Title: BP3543 (D-isomer specific 2-hydroxyacid dehydrogenase), Bordetella pertussis

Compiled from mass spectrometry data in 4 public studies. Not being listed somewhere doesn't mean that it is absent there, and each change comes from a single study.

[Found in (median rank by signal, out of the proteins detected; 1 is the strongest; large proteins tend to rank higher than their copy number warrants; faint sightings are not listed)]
- cultured cells | no. 440 of 1500 (4 studies, 330 to 620)

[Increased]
- hfq deletion vs wild type, both in iron-replete medium [Bordetella pertussis Tohama I cultured in Steiner-Scholte medium]: 1.7x (n=4)
- hfq deletion vs wild type, both in iron-depleted medium [Bordetella pertussis Tohama I cultured in Steiner-Scholte medium]: 2.4x (n=4)
- JN1 rplN 5'-UTR mutant vs wild type [Bordetella pertussis Tohama I bacterial cells grown in Stainer-Scholte medium]: 1.6x (n=3)